Title: Trypanosoma cruzi Developmentally regulated GTP-binding protein, putative (Tc00.1047053510187.160)

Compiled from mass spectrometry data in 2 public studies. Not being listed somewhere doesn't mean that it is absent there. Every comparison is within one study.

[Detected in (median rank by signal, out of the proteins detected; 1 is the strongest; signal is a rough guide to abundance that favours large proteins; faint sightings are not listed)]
- epimastigotes	rank 930 of 7500 (1 study)
- amastigotes	rank 1100 of 4700 (1 study)
- trypomastigotes	rank 1500 of 3400 (1 study)
- cultured cells	rank 1100 of 1900 (1 study)